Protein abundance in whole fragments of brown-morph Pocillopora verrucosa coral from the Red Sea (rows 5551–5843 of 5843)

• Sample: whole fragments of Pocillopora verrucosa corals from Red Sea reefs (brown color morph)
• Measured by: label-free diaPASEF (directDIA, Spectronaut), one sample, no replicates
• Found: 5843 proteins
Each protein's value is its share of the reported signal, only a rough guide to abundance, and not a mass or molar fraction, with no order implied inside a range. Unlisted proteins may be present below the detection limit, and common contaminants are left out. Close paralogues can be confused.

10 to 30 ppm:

| gene or accession | name |
| --- | --- |
| Pver_g10929.t2 | Kinesin-like protein KIF17 (MmKIF17) |
| Pver_g11134.t1 | Hemicentin-1 (Fibulin-6) (FIBL-6) |
| Pver_g11754.t1 | ETS-related transcription factor Elf-1 (E74-like factor 1) |
| Pver_g11999.t1 | Lysophosphatidic acid phosphatase type 6 (EC 3.1.3.2) (Acid phosphatase 6, lysophosphatidic) (Acid phosphatase-like protein 1) (PACPL1) |
| Pver_g12159.t1 | Metabotropic glutamate receptor 4 (mGluR4) |
| Pver_g12774.t1 |  |
| Pver_g13522.t2 | Manganese-transporting ATPase 13A1 (EC 7.2.2.-) |
| Pver_g13764.t1 | Penicillin acylase (EC 3.5.1.11) (Penicillin V amidase) (PVA) |
| Pver_g14090.t1 | ADP-dependent glucokinase (ADP-GK) (ADPGK) (EC 2.7.1.147) (RbBP-35) |
| Pver_g14219.t1 |  |
| Pver_g1426.t1 |  |
| Pver_g14372.t1 | Superoxide dismutase |
| Pver_g14810.t1 |  |
| Pver_g15359.t1 | Casein kinase II subunit alpha (CK II alpha) (EC 2.7.11.1) |
| Pver_g16284.t1 | Casein kinase I isoform alpha (CKI-alpha) (EC 2.7.11.1) (CK1) |
| Pver_g16321.t1 | GDP-fucose protein O-fucosyltransferase 1 (EC 2.4.1.221) (Neurotic protein) (Peptide-O-fucosyltransferase 1) (O-FucT-1) |
| Pver_g16402.t1 | Uncharacterized protein C11orf16 homolog |
| Pver_g16707.t2 | Probable serine/threonine-protein kinase ifkB (EC 2.7.11.1) (Initiation factor kinase B) |
| Pver_g17845.t1 | Dual serine/threonine and tyrosine protein kinase (EC 2.7.12.1) (Dusty protein kinase) (Dusty PK) (Receptor-interacting serine/threonine-protein kinase 5) |
| Pver_g18034.t2 | Trafficking protein particle complex subunit 1 |
| Pver_g18447.t1 | uncharacterized protein LOC106156636 |
| Pver_g19031.t1 | Elongation factor G, mitochondrial (EF-Gmt) (Elongation factor G 1, mitochondrial) (mEF-G 1) (Elongation factor G1) |
| Pver_g19102.t1 |  |
| Pver_g19238.t1 | Tight junction protein ZO-1 (Tight junction protein 1) (Zona occludens protein 1) (Zonula occludens protein 1) |
| Pver_g19251.t1 | Sacsin (DnaJ homolog subfamily C member 29) (DNAJC29) |
| Pver_g19352.t2 | Uncharacterized skeletal organic matrix protein 5 (Uncharacterized SOMP-5) |
| Pver_g1967.t1 | DCN1-like protein 1 (DCUN1 domain-containing protein 1) (Defective in cullin neddylation protein 1-like protein 1) (Testis-specific protein 3) |
| Pver_g1972.t1 | Protocadherin Fat 4 (FAT tumor suppressor homolog 4) (Fat-like cadherin protein FAT-J) |
| Pver_g19861.t1 | E3 ubiquitin-protein ligase TRIM71 (EC 2.3.2.27) (Protein lin-41 homolog) (RING-type E3 ubiquitin transferase TRIM71) (Tripartite motif-containing protein 71) |
| Pver_g2531.t1 |  |
| Pver_g2561.t1 |  |
| Pver_g25937.t2 | UPF0538 protein C2orf76 homolog |
| Pver_g26402.t1 | Uncharacterized skeletal organic matrix protein 5 (Uncharacterized SOMP-5) |
| Pver_g26703.t1 | Transmembrane GTPase fzo (EC 3.6.5.-) (Protein fuzzy onions) |
| Pver_g2975.t1 | Uncharacterized protein |
| Pver_g3328.t2 | C-Maf-inducing protein (c-Mip) |
| Pver_g3628.t1 | Alkaline phosphatase, tissue-nonspecific isozyme (AP-TNAP) (TNSALP) (EC 3.1.3.1) (Alkaline phosphatase liver/bone/kidney isozyme) |
| Pver_g3872.t1 | Cytochrome P450 3A1 (EC 1.14.14.1) (CYPIIIA1) (Cytochrome P450-PCN1) |
| Pver_g4421.t1 | KAT8 regulatory NSL complex subunit 2 (NSL complex protein NSL2) (Non-specific lethal 2 homolog) |
| Pver_g4449.t1 | Huntingtin (Huntington disease protein homolog) (HD protein homolog) |
| Pver_g4652.t1 | Oxygen-dependent coproporphyrinogen-III oxidase, mitochondrial (COX) (Coprogen oxidase) (Coproporphyrinogenase) (EC 1.3.3.3) |
| Pver_g4685.t1 | Golgi-associated PDZ and coiled-coil motif-containing protein (PDZ protein interacting specifically with TC10) (PIST) |
| Pver_g5152.t2 | 39S ribosomal protein L3, mitochondrial (L3mt) (MRP-L3) |
| Pver_g5364.t1 | Protein fem-1 homolog B (FEM1b) (FEM1-beta) |
| Pver_g5450.t2 | WASH complex subunit 5 (Strumpellin) (WASH complex subunit strumpellin) |
| Pver_g6251.t1 | Neuronal acetylcholine receptor subunit alpha-7 |
| Pver_g6519.t1 | Somatic embryogenesis receptor kinase 2 (AtSERK2) (EC 2.7.11.1) (Somatic embryogenesis receptor-like kinase 2) |
| Pver_g6879.t1 |  |
| Pver_g7006.t2 | Uncharacterized protein |
| Pver_g7158.t1 | Gamma-glutamyl peptidase 4 (EC 3.4.19.-) |
| Pver_g7446.t2 | Beta-galactosidase-1-like protein 2 (EC 3.2.1.-) |
| Pver_g7639.t1 | Phosphatidylinositide phosphatase SAC1 (EC 3.1.3.-) (Suppressor of actin mutations 1-like protein) |
| Pver_g8974.t1 | Ubiquinone biosynthesis monooxygenase COQ6, mitochondrial (EC 1.14.13.-) (Coenzyme Q10 monooxygenase 6) |
| Pver_g9188.t1 |  |
| Pver_g9525.t1 | RNA-binding protein 38 (RNA-binding motif protein 38) |
| Pver_g9901.t1 | Glucose 1,6-bisphosphate synthase (EC 2.7.1.106) (PMMLP) (Phosphoglucomutase-2-like 1) |
| Pver_g9924.t1 | Probable E3 ubiquitin-protein ligase HERC2 (EC 2.3.2.26) (HECT domain and RCC1-like domain-containing protein 2) (HECT-type E3 ubiquitin transferase HERC2) |
| Pver_novel_model_698_5de57afd | Uncharacterized protein |

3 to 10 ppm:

| id | description |
| --- | --- |
| Pver_g10008.t1.1.5de5ca60 | Integrator complex subunit 8 (Int8) (Protein kaonashi-1) |
| Pver_g10018.t2 | Proto-oncogene tyrosine-protein kinase receptor Ret (EC 2.7.10.1) (Proto-oncogene c-Ret) |
| Pver_g10137.t2 | Tyrosine kinase receptor Cad96Ca (EC 2.7.10.1) (Cadherin-96Ca) (Tyrosine kinase receptor HD-14) |
| Pver_g10171.t1 | Wolframin |
| Pver_g10193.t1 | Regulation of nuclear pre-mRNA domain-containing protein 1A (Cyclin-dependent kinase inhibitor 2B-related protein) (p15INK4B-related protein) |
| Pver_g10195.t1 |  |
| Pver_g10229.t1 | Glutaminase liver isoform, mitochondrial (GLS) (EC 3.5.1.2) (L-glutaminase) (L-glutamine amidohydrolase) |
| Pver_g10517.t2 | ATP-binding cassette sub-family A member 5 |
| Pver_g10775.t1 | Phenylalanine--tRNA ligase, mitochondrial (EC 6.1.1.20) (Phenylalanyl-tRNA synthetase) (PheRS) |
| Pver_g10816.t1 | Exportin-5 (Exp5) (Ran-binding protein 21) |
| Pver_g10870.t1 | Methionine aminopeptidase 2 (MAP 2) (MetAP 2) (EC 3.4.11.18) (Initiation factor 2-associated 67 kDa glycoprotein) (p67) (p67eIF2) (Peptidase M) |
| Pver_g10871.t1 | Vesicle transport protein USE1 (Putative MAPK-activating protein PM26) (USE1-like protein) (p31) |
| Pver_g10966.t1 | Carbohydrate sulfotransferase 1 (EC 2.8.2.21) (Keratan sulfate Gal-6 sulfotransferase) (KS6ST) (KSGal6ST) (KSST) |
| Pver_g10968.t1 | REJ domain-containing protein |
| Pver_g10980.t1 | Casein kinase I isoform gamma-3 (CKI-gamma 3) (EC 2.7.11.1) |
| Pver_g11021.t1 | Ribosomal L1 domain-containing protein 1 (CATX-11) (Cellular senescence-inhibited gene protein) (Protein PBK1) |
| Pver_g11284.t2 | Protein mono-ADP-ribosyltransferase PARP4 (EC 2.4.2.-) (ADP-ribosyltransferase diphtheria toxin-like 4) (ARTD4) (Poly |
| Pver_g11314.t1 | RNA-directed DNA polymerase from mobile element jockey |
| Pver_g11323.t1 | Arylsulfatase J (ASJ) (EC 3.1.6.-) |
| Pver_g11391.t1 | Uncharacterized protein |
| Pver_g11408.t1 | Probable serine/threonine-protein kinase DDB_G0267514 (EC 2.7.11.1) |
| Pver_g11428.t1 | Failed axon connections |
| Pver_g11487.t2 | D-aspartate oxidase (DASOX) (DDO) (EC 1.4.3.1) |
| Pver_g11879.t2 | Uncharacterized protein |
| Pver_g11908.t1 | Golgi-specific brefeldin A-resistance guanine nucleotide exchange factor 1 (BFA-resistant GEF 1) |
| Pver_g11924.t2 | DNA repair protein RAD50 (EC 3.6.-.-) |
| Pver_g12061.t1 | Low-density lipoprotein receptor-related protein 2 (LRP-2) (Glycoprotein 330) (gp330) (Megalin) |
| Pver_g12134.t1 | Zinc finger protein 2 homolog (Zfp-2) (Zinc finger protein 751) |
| Pver_g12156.t2 | Trifunctional purine biosynthetic protein adenosine-3 |
| Pver_g12160.t1 | Sentrin-specific protease 6 (EC 3.4.22.-) (SUMO-1-specific protease 1) (Sentrin/SUMO-specific protease SENP6) |
| Pver_g12226.t2 |  |
| Pver_g12289.t1 | Polyamine oxidase 1 (EC 1.5.3.14) (EC 1.5.3.15) |
| Pver_g12310.t1 | Phosphorylase b kinase regulatory subunit beta (Phosphorylase kinase subunit beta) |
| Pver_g12478.t1 | Cyclic GMP-AMP synthase (NvcGAS) (cGAMP synthase) (cGAS) (nv-cGAS) (EC 2.7.7.86) (3'3'-cGAMP synthase) |
| Pver_g12715.t2 | Hemicentin-1 (Fibulin-6) (FIBL-6) |
| Pver_g12729.t1 | Maternal embryonic leucine zipper kinase (EC 2.7.11.1) |
| Pver_g12778.t1 | Putative L-aspartate dehydrogenase (EC 1.4.1.21) (Aspartate dehydrogenase domain-containing protein) |
| Pver_g12794.t1 | uncharacterized protein LOC106162580 |
| Pver_g12862.t2 | Fas-binding factor 1 (FBF-1) (Protein albatross) |
| Pver_g12912.t1 | Spermatogenesis-associated protein 2 |
| Pver_g13145.t2 | Cytosolic carboxypeptidase 1 (EC 3.4.17.-) (ATP/GTP-binding protein 1) |
| Pver_g13147.t1 | LIM and senescent cell antigen-like-containing domain protein 2 (LIM-like protein 2) (Particularly interesting new Cys-His protein 2) (PINCH-2) |
| Pver_g1320.t1 | HEAT repeat-containing protein 5B |
| Pver_g1321.t1 | Uncharacterized protein |
| Pver_g13336.t1 | Uncharacterized protein K02A2.6 |
| Pver_g13389.t1 | 3'-5' RNA helicase YTHDC2 (EC 3.6.4.13) (Keen to exit meiosis leaving testes under-populated protein) (Ketu) (YTH domain-containing protein C2) (mYTHDC2) |
| Pver_g13510.t1 | Tensin |
| Pver_g13589.t1 | Pseudouridylate synthase 7 homolog (EC 5.4.99.-) |
| Pver_g13617.t1 | Uncharacterized protein |
| Pver_g13644.t1 | Mitofusin-2 (EC 3.6.5.-) (Hypertension-related protein 1) (Mitochondrial assembly regulatory factor) (HSG protein) (Transmembrane GTPase MFN2) |
| Pver_g13711.t1 | Receptor-type tyrosine-protein phosphatase delta (Protein-tyrosine phosphatase delta) (R-PTP-delta) (EC 3.1.3.48) |
| Pver_g13895.t2 | Prolyl 4-hydroxylase subunit alpha-1 (4-PH alpha-1) (EC 1.14.11.2) (Procollagen-proline,2-oxoglutarate-4-dioxygenase subunit alpha-1) |
| Pver_g13990.t1 | Adhesion G protein-coupled receptor B3 (Brain-specific angiogenesis inhibitor 3) |
| Pver_g14040.t1 | Protein NipSnap homolog |
| Pver_g14190.t1 | Sulfhydryl oxidase 1 (EC 1.8.3.2) (Quiescin Q6) |
| Pver_g14243.t1 | Nuclear receptor corepressor 1 (N-CoR) (N-CoR1) |
| Pver_g144.t1 | IQ and ubiquitin-like domain-containing protein (Protein TRS4) |
| Pver_g14424.t2 |  |
| Pver_g14492.t1 |  |
| Pver_g1472.t1 | Kidney mitochondrial carrier protein 1 (Solute carrier family 25 member 30) |
| Pver_g15021.t1 |  |
| Pver_g1517.t1 | Homeobox protein otx5-A (Orthodenticle homolog 5-A) (Xotx5) |
| Pver_g15210.t1 | Neurogenic locus notch homolog protein 2 (Notch 2) (hN2) |
| Pver_g1526.t1 | Serine/threonine/tyrosine-protein kinase HT1 (EC 2.7.10.1) (EC 2.7.11.1) (High leaf temperature protein 1) |
| Pver_g15273.t2 | ATP-binding cassette sub-family F member 2 (Iron-inhibited ABC transporter 2) |
| Pver_g15321.t1 | Suppressor of tumorigenicity 14 protein homolog (EC 3.4.21.109) (Serine protease 14) |
| Pver_g15381.t1 | Ficolin-2 (Collagen/fibrinogen domain-containing protein 2) (Ficolin-B) (Ficolin-beta) (L-ficolin) |
| Pver_g15565.t1 | Laccase-2 (EC 1.10.3.2) (Benzenediol:oxygen oxidoreductase 2) (Diphenol oxidase 2) (Laccase I) (Urishiol oxidase 2) |
| Pver_g16163.t1 | Translation initiation factor eIF-2B subunit alpha (eIF-2B GDP-GTP exchange factor subunit alpha) |
| Pver_g16250.t1_g16251.t1 | Tudor and KH domain-containing protein (Tudor domain-containing protein 2) |
| Pver_g16529.t1 | Proteasome activator complex subunit 4 (Proteasome activator PA200) (Protein TEMO) |
| Pver_g16549.t2 | Forkhead box protein J3 |
| Pver_g16634.t1 | Glutamyl aminopeptidase (EAP) (EC 3.4.11.7) (Aminopeptidase A) (AP-A) (CD antigen CD249) |
| Pver_g16638.t1 |  |
| Pver_g16804.t1 | Beta-lactamase-like protein 4 |
| Pver_g17005.t1.1.5de5cb06 | Predicted protein |
| Pver_g1733.t3 | Uncharacterized protein |
| Pver_g17350.t1 | Ciliogenesis-associated TTC17-interacting protein |
| Pver_g17390.t2 | Pancreatic triacylglycerol lipase (PL) (PTL) (Pancreatic lipase) (EC 3.1.1.3) |
| Pver_g17545.t1 | Cilia- and flagella-associated protein 77 |
| Pver_g17637.t1 | Lon protease homolog, mitochondrial (EC 3.4.21.53) (LONHs) (Lon protease-like protein) (LONP) (Mitochondrial ATP-dependent protease Lon) (Serine protease 15) |
| Pver_g17783.t2 | Basal body-orientation factor 1 (Coiled-coil domain-containing protein 176) |
| Pver_g18177.t2 |  |
| Pver_g1844.t2 | ATP-dependent DNA helicase (EC 3.6.4.12) |
| Pver_g18493.t1 | Uncharacterized WD repeat-containing protein alr2800 |
| Pver_g18684.t2 | Basement membrane-specific heparan sulfate proteoglycan core protein (HSPG) (Perlecan) (PLC) |
| Pver_g18966.t1 | Focal adhesion kinase 1 (FADK 1) (EC 2.7.10.2) (Protein-tyrosine kinase 2) (pp125FAK) |
| Pver_g19223.t1 | Uncharacterized protein |
| Pver_g19269.t1 | Syntaxin-18 (Cell growth-inhibiting gene 9 protein) |
| Pver_g19394.t2 | Fibropellin-1 (Epidermal growth factor-related protein 1) (Fibropellin-I) (SpEGF I) (UEGF-1) |
| Pver_g19433.t1 | Complement C1s subcomponent (EC 3.4.21.42) (C1 esterase) (Complement component 1 subcomponent s) |
| Pver_g19523.t1 | Ankyrin repeat and KH domain-containing protein mask (Multiple ankyrin repeat single KH domain-containing protein) |
| Pver_g19538.t1 | Probable low-specificity L-threonine aldolase 1 (EC 4.1.2.48) (Threonine aldolase 1) |
| Pver_g19597.t1 | UDP-glucuronosyltransferase 1-2 (UDPGT 1-2) (UGT1*2) (UGT1-02) (UGT1.2) (EC 2.4.1.17) (Bilirubin-specific UDPGT) (UDP-glucuronosyltransferase 1A2) (UGT1A2) |
| Pver_g19644.t2 | Wings apart-like protein homolog (Friend of EBNA2 protein) (WAPL cohesin release factor) |
| Pver_g19852.t1 | Zinc finger protein 609 |
| Pver_g2144.t1 | Syntaxin-5 |
| Pver_g2146.t1 |  |
| Pver_g21891.t1 |  |
| Pver_g2243.t1 | DISP complex protein LRCH3 (Leucine-rich repeat and calponin homology domain-containing protein 3) |
| Pver_g22869.t1 | SWI/SNF-related matrix-associated actin-dependent regulator of chromatin subfamily E member 1-related (SMARCE1-related protein) (HMG box-containing protein 20B) |
| Pver_g22919.t2 | G-protein-signaling modulator 2 (Mosaic protein LGN) |
| Pver_g22957.t1 | MYCBP-associated protein (Organ of Corti membrane-associated protein of 106 kDa) |
| Pver_g23088.t1 | Probable protein phosphatase 2C T23F11.1 (PP2C) (EC 3.1.3.16) |
| Pver_g23165.t1 |  |
| Pver_g23230.t1 | Ubiquitin-conjugating enzyme E2 1 (EC 2.3.2.23) (E2 ubiquitin-conjugating enzyme 1) (Ubiquitin carrier protein 1) (Ubiquitin-protein ligase 1) |
| Pver_g23362.t2 | Adhesion G protein-coupled receptor E2 (EGF-like module receptor 2) (EGF-like module-containing mucin-like hormone receptor-like 2) (CD antigen CD312) |
| Pver_g23458.t1 | Fibropellin-1 (Epidermal growth factor-related protein 1) (Fibropellin-I) (SpEGF I) (UEGF-1) |
| Pver_g2346.t1 | von Willebrand factor A domain-containing protein 7 (Protein G7c) |
| Pver_g23618.t1 | Lon protease (EC 3.4.21.53) (ATP-dependent protease La) |
| Pver_g24103.t2 | CUB and sushi domain-containing protein 3 (CUB and sushi multiple domains protein 3) |
| Pver_g24171.t1 | Flagellin A (Flagellin core protein) |
| Pver_g2457.t1 | U3 small nucleolar RNA-associated protein 18 homolog |
| Pver_g2470.t1 | Copper-transporting ATPase 1 (EC 7.2.2.8) (Copper pump 1) (Menkes disease-associated protein) |
| Pver_g2539.t1 | Spliceosome-associated protein CWC27 homolog (Probable inactive peptidyl-prolyl cis-trans isomerase CWC27 homolog) (PPIase CWC27) |
| Pver_g2546.t1 | Putative hydro-lyase cgR_2449 (EC 4.2.1.-) |
| Pver_g25623.t1 | Uncharacterized methyltransferase-like C25B8.10 (EC 2.1.1.-) |
| Pver_g25773.t1 |  |
| Pver_g25783.t1 | Multiple epidermal growth factor-like domains protein 10 (Multiple EGF-like domains protein 10) |
| Pver_g25817.t1 |  |
| Pver_g25849.t1 | Steroid receptor RNA activator 1 (Steroid receptor RNA activator protein) (SRAP) |
| Pver_g26013.t1 | BRO1 domain-containing protein BROX (BRO1 domain- and CAAX motif-containing protein) |
| Pver_g26426.t1 | E3 SUMO-protein ligase KIAA1586 (EC 2.3.2.-) (E3 SUMO-protein transferase KIAA1586) |
| Pver_g26543.t1 | Scm-like with four MBT domains protein 1 (hSFMBT) (Renal ubiquitous protein 1) |
| Pver_g2655.t1 | Protein FAM166B |
| Pver_g26597.t1 | Uncharacterized protein |
| Pver_g26753.t1 | Tyrosine-protein kinase-like otk (Tyrosine-protein kinase-like 7 homolog) |
| Pver_g2742.t1 | Calumenin (Crocalbin) |
| Pver_g2753.t1 |  |
| Pver_g277.t1 | Protein retinal degeneration B (Probable calcium transporter rdgB) |
| Pver_g2772.t1 | Radial spoke head 10 homolog B |
| Pver_g2882.t1 | Uncharacterized protein C1orf194 homolog |
| Pver_g2970.t1 | Tenascin-X (TN-X) (Hexabrachion-like protein) |
| Pver_g3028.t1 | Doublecortin domain-containing protein 2 (Protein RU2S) |
| Pver_g313.t1 | Beta-1,3-glucosyltransferase (Beta3Glc-T) (EC 2.4.1.-) (Beta 3-glucosyltransferase) (Beta-3-glycosyltransferase-like) |
| Pver_g3301.t1 | Peroxidasin homolog (EC 1.11.1.7) |
| Pver_g3355.t1 | Uncharacterized protein C3orf38 |
| Pver_g338.t1 | Endoglycoceramidase (EGCase) (EC 3.2.1.123) (Glycosphingolipid-specific enzyme) (GSL-specific enzyme) |
| Pver_g3410.t1 | Protein inturned (Inturned planar cell polarity effector homolog) (PDZ domain-containing protein 6) |
| Pver_g3499.t1 | Protein SMG7 (EST1-like protein C) (SMG-7 homolog) |
| Pver_g3559.t1 | Alpha-methylacyl-CoA racemase (EC 5.1.99.4) (2-methylacyl-CoA racemase) |
| Pver_g3639.t1 | Lithocholate 6-beta-hydroxylase (6 beta-hydroxylase) (EC 1.14.14.138) (CYPIIIA10) (Cytochrome P450 3A10) |
| Pver_g3670.t1 | Uncharacterized protein |
| Pver_g3730.t1 | Carboxypeptidase D (EC 3.4.17.22) (Metallocarboxypeptidase D) (gp180) |
| Pver_g3735.t1 | Sphingomyelin phosphodiesterase (EC 3.1.4.12) (Acid sphingomyelinase) (aSMase) |
| Pver_g3895.t1 |  |
| Pver_g3932.t1 | Protein arginine N-methyltransferase 8 (EC 2.1.1.319) (EC 2.1.1.321) (Heterogeneous nuclear ribonucleoprotein methyltransferase-like protein 4) |
| Pver_g3940.t1 | Protein ABHD14B (EC 3.-.-.-) (Alpha/beta hydrolase domain-containing protein 14B) (Abhydrolase domain-containing protein 14B) (CCG1-interacting factor B) |
| Pver_g43.t1 | Homocysteine-responsive endoplasmic reticulum-resident ubiquitin-like domain member 2 protein |
| Pver_g4330.t1 | Receptor-type tyrosine-protein phosphatase delta (Protein-tyrosine phosphatase delta) (R-PTP-delta) (EC 3.1.3.48) |
| Pver_g4331.t1 | Glycogen debranching enzyme (Glycogen debrancher) |
| Pver_g4361.t1 | Nuclease EXOG, mitochondrial (EC 3.1.30.-) (Endonuclease G-like 1) (Endo G-like 1) |
| Pver_g4369.t1 | Collagen alpha-1(I) chain (Alpha-1 type I collagen) |
| Pver_g4404.t1 | Coiled-coil domain-containing protein 102A |
| Pver_g4459.t1 | Vacuolar protein sorting-associated protein 51 homolog (Protein fat-free homolog) |
| Pver_g4542.t2 | Exportin-7 (Exp7) (Ran-binding protein 16) |
| Pver_g4785.t1 |  |
| Pver_g4832.t2 | Hemicentin-1 (Fibulin-6) (FIBL-6) |
| Pver_g4919.t1 | Transcription cofactor vestigial-like protein 4 (Vgl-4) |
| Pver_g5056.t1 | AMP deaminase 2 (EC 3.5.4.6) (AMP deaminase isoform L) |
| Pver_g5247.t1 | COP9 signalosome complex subunit 2 (Signalosome subunit 2) |
| Pver_g53.t1 | Serine/threonine-protein kinase PRP4 homolog (EC 2.7.11.1) (PRP4 kinase) (PRP4 pre-mRNA-processing factor 4 homolog) |
| Pver_g5373.t1 | Tumor susceptibility gene 101 protein (ESCRT-I complex subunit TSG101) |
| Pver_g5401.t1 | BLOC-1-related complex subunit 6 (Lysosome-dispersing protein) (Lyspersin) |
| Pver_g5675.t1 |  |
| Pver_g5718.t2 | Integrin-linked protein kinase (EC 2.7.11.1) |
| Pver_g5741.t1 | Proteasome maturation protein (Proteassemblin) |
| Pver_g5757.t1 | Uncharacterized protein |
| Pver_g6035.t2 | Cleavage and polyadenylation specificity factor subunit 1 (Cleavage and polyadenylation specificity factor 160 kDa subunit) (CPSF 160 kDa subunit) |
| Pver_g6080.t1 | Myosin-4 (Myosin heavy chain 2b) (MyHC-2b) (Myosin heavy chain 4) (Myosin heavy chain, skeletal muscle, fetal) |
| Pver_g6132.t1 | Uncharacterized protein |
| Pver_g6160.t1 |  |
| Pver_g6223.t1 | Atrial natriuretic peptide receptor 1 (EC 4.6.1.2) (Atrial natriuretic peptide receptor type A) (ANP-A) (ANPR-A) (NPR-A) (Guanylate cyclase A) (GC-A) |
| Pver_g6224.t1 | Atrial natriuretic peptide receptor 1 (EC 4.6.1.2) (Atrial natriuretic peptide receptor type A) (ANP-A) (ANPR-A) (NPR-A) (Guanylate cyclase A) (GC-A) |
| Pver_g6532.t1 | Putative G-protein coupled receptor 133 |
| Pver_g6581.t1 | Mucin-like protein |
| Pver_g6654.t2 | EGF-like repeat and discoidin I-like domain-containing protein 3 (Developmentally-regulated endothelial cell locus 1 protein) (Integrin-binding protein DEL1) |
| Pver_g6667.t1 | Neuroligin-4, X-linked (Neuroligin X) (HNLX) |
| Pver_g6668.t1 | Acetylcholinesterase (AChE) (EC 3.1.1.7) |
| Pver_g6684.t1 | Tyrosine-protein kinase sid-3 (EC 2.7.10.2) (Systemic RNA interference defective protein 3) (Systemic RNAi enabling protein) |
| Pver_g6713.t1 | Forkhead box protein C1-B |
| Pver_g6796.t1 | Phosphatidylinositol 4-kinase type 2-beta (EC 2.7.1.67) (Phosphatidylinositol 4-kinase type II-beta) |
| Pver_g6892.t1 | NF-kappa-B inhibitor-interacting Ras-like protein 1 (I-kappa-B-interacting Ras-like protein 1) (Kappa B-Ras protein 1) (KappaB-Ras1) |
| Pver_g6896.t1 |  |
| Pver_g6916.t1 | High affinity cAMP-specific and IBMX-insensitive 3',5'-cyclic phosphodiesterase 8B (HsPDE8B) (EC 3.1.4.53) (Cell proliferation-inducing gene 22 protein) |
| Pver_g7060.t1 | Alkyldihydroxyacetonephosphate synthase, peroxisomal (Alkyl-DHAP synthase) (EC 2.5.1.26) (Alkylglycerone-phosphate synthase) |
| Pver_g7098.t2 | WD repeat and FYVE domain-containing protein 3 (Autophagy-linked FYVE protein) (Alfy) |
| Pver_g7208.t1 | Phosphomethylethanolamine N-methyltransferase (AtPMEAMT) (EC 2.1.1.-) (Phosphoethanolamine N-methyltransferase 2) |
| Pver_g7397.t1 | Actin-related protein 8 |
| Pver_g7455.t1 | Kinesin-like protein KIF16B |
| Pver_g7473.t1 | Protein FAM91A1 |
| Pver_g7512.t1 | Uncharacterized protein |
| Pver_g7640.t1 | NudC domain-containing protein 1 |
| Pver_g7661.t2 | BRD4-interacting chromatin-remodeling complex-associated protein (Glioma tumor suppressor candidate region gene 1 protein) |
| Pver_g7683.t1 | Probable glycosyltransferase STELLO2 (EC 2.4.-.-) |
| Pver_g7766.t1 | ATP-grasp domain-containing protein |
| Pver_g8080.t1 | Cation-dependent mannose-6-phosphate receptor (CD Man-6-P receptor) (CD-MPR) (46 kDa mannose 6-phosphate receptor) (MPR 46) |
| Pver_g8160.t1 | Ankyrin repeat domain-containing protein 17 (Gene trap ankyrin repeat protein) (Serologically defined breast cancer antigen NY-BR-16) |
| Pver_g8242.t2 | Phospholipid-transporting ATPase IB (EC 7.6.2.1) (ATPase class I type 8A member 2) (P4-ATPase flippase complex alpha subunit ATP8A2) |
| Pver_g8393.t1 | Centrosomal protein of 162 kDa (Cep162) (Protein QN1 homolog) |
| Pver_g8558.t1 | Cyclic GMP-AMP synthase (NvcGAS) (cGAMP synthase) (cGAS) (nv-cGAS) (EC 2.7.7.86) (3'3'-cGAMP synthase) |
| Pver_g8607.t1 | Coagulation factor V (Activated protein C cofactor) |
| Pver_g8655.t1 | E3 ubiquitin-protein ligase RKP (AtKPC1) (EC 2.3.2.27) (Protein RELATED TO KPC1) (RING-type E3 ubiquitin transferase RKP) |
| Pver_g8758.t1 | ZP domain-containing protein |
| Pver_g8813.t1 | Short-chain collagen C4 |
| Pver_g8824.t1 |  |
| Pver_g8910.t1 | Probable alpha-ketoglutarate-dependent hypophosphite dioxygenase (EC 1.-.-.-) |
| Pver_g896.t1 | Regulator of nonsense transcripts 3A (Up-frameshift suppressor 3 homolog A) |
| Pver_g9031.t1 | Cyclin-dependent kinase-like 5 (EC 2.7.11.22) |
| Pver_g9163.t2 | Contactin-associated protein 1 (Caspr) (Caspr1) (Neurexin IV) (Neurexin-4) (Paranodin) (p190) |
| Pver_g9264.t1 | Superoxide dismutase |
| Pver_g9378.t1 | Uncharacterized protein |
| Pver_g9805.t1 | 2-aminomuconic semialdehyde dehydrogenase (EC 1.2.1.32) (Aldehyde dehydrogenase 12) (Aldehyde dehydrogenase family 8 member A1) |
| Pver_g9862.t1 | Neuroligin-4, Y-linked (Neuroligin Y) |
| Pver_g9914.t1 | Phosducin-like protein 3 |
| Pver_g9916.t1 | Furin-like protease kpc-1 (EC 3.4.21.-) (CelfurPC protein) |
| Pver_g9951.t1 | Malate dehydrogenase (EC 1.1.1.37) |
| Pver_novel_model_222_5de57afd | Uncharacterized protein |
| Pver_novel_model_502_5de57afd |  |

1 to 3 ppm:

| gene or accession | protein |
| --- | --- |
| Pver_g11330.t2 | Cilia- and flagella-associated protein 58 (Coiled-coil domain-containing protein 147) |
| Pver_g1277.t2 | Rho GTPase-activating protein 20 (RA and RhoGAP domain-containing protein) (RARhoGAP) (Rho-type GTPase-activating protein 20) |
| Pver_g13694.t1 | Thioredoxin-related transmembrane protein 1 (Thioredoxin domain-containing protein 1) (Transmembrane Trx-related protein) |
| Pver_g16777.t2 | CUB and sushi domain-containing protein 3 (CUB and sushi multiple domains protein 3) |
| Pver_g20798.t1 | Highly reducing polyketide synthase PKS6 (HR-PKS PKS6) (EC 2.3.1.-) (Fusaristatin A biosynthesis cluster protein PKS6) |
| Pver_g24106.t1 | Replicative DNA helicase (EC 3.6.4.12) |
| Pver_g257.t1 | Beta-glucuronidase (EC 3.2.1.31) |
| Pver_g3555.t1 | Ectin |
| Pver_g4841.t1 | GDH/6PGL endoplasmic bifunctional protein |
| Pver_g624.t1 | Serine/threonine-protein kinase 33 (EC 2.7.11.1) |
| Pver_g6358.t1 | Monoglyceride lipase (MGL) (EC 3.1.1.23) (HU-K5) (Lysophospholipase homolog) (Lysophospholipase-like) (Monoacylglycerol lipase) (MAGL) |
| Pver_g7367.t1 | Chitin-binding type-2 domain-containing protein |
| Pver_g9935.t1 | Endonuclease/exonuclease/phosphatase family domain-containing protein 1 |
| Pver_novel_model_499_5de57afd | Oligoribonuclease, mitochondrial (EC 3.1.-.-) (RNA exonuclease 2 homolog) (Small fragment nuclease) |

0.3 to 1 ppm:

| id | name |
| --- | --- |
| Pver_g1196.t1 | N-alpha-acetyltransferase 40 (EC 2.3.1.257) (N-acetyltransferase 11) (N-alpha-acetyltransferase D) (NatD) (hNatD) (Protein acetyltransferase 1) |
| Pver_g26010.t1 | G-protein-signaling modulator 2 (Mosaic protein LGN) |